**Homo sapiens Oxidative stress-responsive serine-rich protein 1 (OSER1) [Q9NX31]**

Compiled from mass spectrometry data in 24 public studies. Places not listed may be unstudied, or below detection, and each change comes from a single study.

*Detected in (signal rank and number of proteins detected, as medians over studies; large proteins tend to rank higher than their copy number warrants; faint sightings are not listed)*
* prostate cancer cells	no. 1400 of 2000 (1 study)
* HFFF-TERT fibroblasts (Homo sapiens with human cytomegalovirus)	no. 3900 of 7300 (1 study)
* SW620 cells	no. 4000 of 6800 (2 studies, 3000 to 4900)
* LS180 cells	no. 5100 of 11000 (1 study)
* MD55A3 cells	no. 5400 of 7700 (1 study)
* MDA-MB-468 cells	no. 6500 of 11000 (1 study)
* 1321N1 cells	no. 7300 of 11000 (1 study)

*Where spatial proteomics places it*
* nucleus	NCI-H1568 cells, NCI-H1975 cells, NCI-H2009 cells

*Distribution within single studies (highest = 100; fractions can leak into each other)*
* DND-41 cells 100, Jurkat cells 88, A3 cells 85, TANOUE cells 70, down to BE-13 cells 39

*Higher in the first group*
* human HCT-116 colon cancer cells; CB039 (24 h) vs DMSO: 2.4x (n=4)
* human HEK293T cells; MG132 vs DMSO in complete medium: 7.4x (n=4)
* human HEK293T cells; MG132 vs DMSO in cysteine-free medium: 3.7x (n=4)
* human HT-1080 fibrosarcoma cells; elesclomol with CuCl2 vs vehicle (DMSO): 4.9x (n=3)
* human Huh7 hepatoma cells; 10 mM FAC with copper vs untreated: 1.6x (n=4)
* human IMR90 lung fibroblasts; 8 uM Bortezomib (4 h) vs untreated, proliferative cells: 4.4x (n=4)
* human IMR90 lung fibroblasts; 8 uM Bortezomib (4 h) vs untreated, senescent cells: 5.4x (n=4)
* human OPM2 multiple myeloma cells; 3 nM carfilzomib (16 h) vs DMSO: 1.9x (n=3)
* human P12-ICHIKAWA T-cell acute lymphoblastic leukemia cells; triciribine (24 h) vs DMSO (24 h): 1.3x (n=4)
* human SKBR3 cells; 10-fold excess cysteine vs complete medium (24 h): 2.4x (n=3)
* human U251 glioblastoma cells under continuous temozolomide treatment; temozolomide for 6 days vs untreated: 2x (n=5)

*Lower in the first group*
* human A375 melanoma cells; vemurafenib (24 h) vs untreated: 1.7x (n=3)
* human HEK cells with inducible His-tagged SPG7; doxycycline-induced SPG7 E409Q vs uninduced (DMSO): 1.7x (n=5)
* human KOLF2.1J iPSCs differentiated into neurons in culture; day 3 of neuronal differentiation vs undifferentiated iPSCs: 110x (n=5)
* chronically BRAF-inhibitor adapted human K029A melanoma cells; pitavastatin (24 h) vs DMSO, in LacZ-expressing cells: 1.3x (n=3)
* human SW1222 colorectal cancer cells; hypoxia vs normoxia, both at pH 6.4: 2x (n=3)

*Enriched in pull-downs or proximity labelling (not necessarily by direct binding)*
* streptavidin pull-downs of biotinylated proteins from human HEK293 (Flp-In T-REx) cells expressing PSMA4-miniTurbo vs streptavidin pull-downs of biotinylated proteins from human HEK293 (Flp-In T-REx) cells expressing miniTurbo alone; PSMA4-miniTurbo pull-down vs miniTurbo-only control pull-down, both untreated: 3.3x (n=4)

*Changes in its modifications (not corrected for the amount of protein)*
* S125 phosphorylation (Q9NX31): human BL-2 Burkitt lymphoma cells; 30 min anti-IgM stimulation vs unstimulated, both with DMSO solvent: 2.7x higher (n=2)
* S82 phosphorylation (Q9NX31): human PANC-1 pancreatic carcinoma cells; vvDD-IL2 vaccinia virus infection vs mock: 1.5x lower (n=4)
* S84 phosphorylation (Q9NX31): human PANC-1 pancreatic carcinoma cells; vvDD-IL2 vaccinia virus infection vs mock: 1.5x lower (n=4)